**UGT73B5 (UDP-glycosyltransferase 73B5), Arabidopsis thaliana [Q9ZQG4]**

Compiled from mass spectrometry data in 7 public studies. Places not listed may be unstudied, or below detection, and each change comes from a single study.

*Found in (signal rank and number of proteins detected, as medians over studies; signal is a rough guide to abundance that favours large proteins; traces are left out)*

- seedling (Arabidopsis thaliana with Actinacidiphila bryophytorum): rank 1300 of 2400 (1 study)
- seedling (Arabidopsis thaliana with Actinacidiphila cocklensis): rank 1400 of 2400 (1 study)
- seedling: rank 2500 of 6100 (3 studies, 1400 to 3100)
- root: rank 4400 of 7600 (3 studies, 2100 to 4600)

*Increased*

- nitrogen starvation vs control with nitrogen — Arabidopsis thaliana Col-0 plants — 2.8-fold (n=4)
- nitrogen starvation vs control with nitrogen, in atg5 knockout — Arabidopsis thaliana plants — 1.8-fold (n=4)
- nitrogen starvation vs control with nitrogen, in atg7 knockout — Arabidopsis thaliana plants — 1.6-fold (n=4)
- nitrogen starvation vs control with nitrogen, in atg8 nine-gene mutant — Arabidopsis thaliana plants — 2.7-fold (n=4)

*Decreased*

- carbon starvation vs control with carbon, in atg7 knockout — Arabidopsis thaliana plants — 2.1-fold (n=4)